== Homo sapiens HOXB4 – Homeobox protein Hox-B4 ==

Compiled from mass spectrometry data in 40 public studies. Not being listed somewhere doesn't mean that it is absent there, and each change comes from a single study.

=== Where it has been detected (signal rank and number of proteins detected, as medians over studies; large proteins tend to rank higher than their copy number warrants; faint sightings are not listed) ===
IGROV1 cells | rank 2200 of 5200 (1 study)
H460 cells | rank 3300 of 6500 (1 study)
Ramos cells | rank 3600 of 6800 (1 study)
K562 cells | rank 3800 of 7100 (11 studies, middle half 3500 to 4400)
SU.86.86 cells | rank 4500 of 7900 (1 study)
Jurkat cells | rank 5100 of 8400 (3 studies, 5000 to 6300)
melanoma cells | rank 4800 of 7400 (1 study)
A375 cells | rank 5300 of 8500 (2 studies, 5100 to 5500)
T-ALL cells | rank 5100 of 7500 (1 study)
iPSC-derived neural cells | rank 5500 of 8300 (1 study)
HCT116 cells | rank 5900 of 9000 (3 studies, 4700 to 6500)
SW480 cells | rank 5900 of 8500 (1 study)

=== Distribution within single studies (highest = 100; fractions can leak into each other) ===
CCRF-HSB-2 cells 100, COG-LL-332h cells 61, RPMI-8402 cells 54, Jurkat cells 45, down to DND-41 cells 6
IGROV1 cells 100, CaOV3 cells 47, ES-2 cells 25
K562 cells 100, MOLM-16 cells 31, NOMO-1 cells 9

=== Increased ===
hypoxia (1% O2, 1 week) vs normoxia (21% O2), in human HEK293 wild-type cells: 1.8x (n=3)
NCGC-6782 (1 µM, 24 h) vs DMSO, in human HT-1080 cells: 2.7x (n=4)
day 17 of differentiation vs day 0, in human induced pluripotent stem cells differentiated into keratinocytes in culture: quantified only in Day 17 (n=5)
A-83-01 vs no inhibitor, both with TGFb, in human LX2 hepatic stellate cells: 2.2x (n=3)
25% cell-free amniotic fluid vs none, both with TGFb, in human LX2 hepatic stellate cells: 1.8x (n=3)

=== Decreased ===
cycloheximide (100 µg/ml, 24 h) vs DMSO, in human HEK293 cells: 1.4x (n=3)
CC-885 (1 µM, 24 h) vs DMSO, in human HEK293 cells: 1.4x (n=3)
heat shock (0 h recovery) vs mock shock, in NP-40-soluble proteins of human K562 cells: 1.5x (n=3)
heat shock (1 h recovery) vs mock shock, in NP-40-soluble proteins of human K562 cells: 2.1x (n=3)
CDS2 knockout vs control sgRNA, in human K562 leukemia cells: 1.5x (n=4)
TGFb vs serum-free medium alone, in human LX2 hepatic stellate cells: 2.2x (n=3)
PRLX-93936 (500 nM, 10 h) vs DMSO, in human PANC-1 pancreatic cancer cells: 1.9x (n=3)
RMC-7977 (168 h) vs DMSO, in human PANC-1 pancreatic cancer cells: 2.4x (n=3)
day 8 vs day 0 of neuronal induction, 2D culture, in human ReNcell neural stem cells differentiated into neurons: 1.6x (n=2)
day 18 vs day 0 of neuronal induction, 2D culture, in human ReNcell neural stem cells differentiated into neurons: 3x (n=2)
day 3 vs day 0 of neuronal induction, 3D culture, in human ReNcell neural stem cells differentiated into neurons: 2x (n=2)
day 8 vs day 0 of neuronal induction, 3D culture, in human ReNcell neural stem cells differentiated into neurons: 2x (n=2)
day 18 vs day 0 of neuronal induction, 3D culture, in human ReNcell neural stem cells differentiated into neurons: 1.9x (n=2)
Pladienolide B (1.5 nM, 48 h) vs untreated, in human SW620 colorectal adenocarcinoma cells: 1.4x (n=3)

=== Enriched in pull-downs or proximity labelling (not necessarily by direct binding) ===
double-stranded ISD vs single-stranded ISD DNA, in nucleic acid affinity pull-downs from lysates of human THP-1 cells: 5x (n=3)

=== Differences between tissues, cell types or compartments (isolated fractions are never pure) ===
nucleus vs cytosol, resting cells, in Homo sapiens CD4+ T cells: 3.1x higher (n=3)
FOXJ1-positive vs FOXJ1-negative epithelium, in laser-microdissected epithelial cells from human fallopian tube lesions and high-grade serous carcinoma: 2x lower (n=25)

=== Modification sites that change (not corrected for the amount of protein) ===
S46 phosphorylation (P17483): glucagon vs vehicle, in human hepatocellular carcinoma cells, phosphopeptide-enriched: 17x higher (n=4)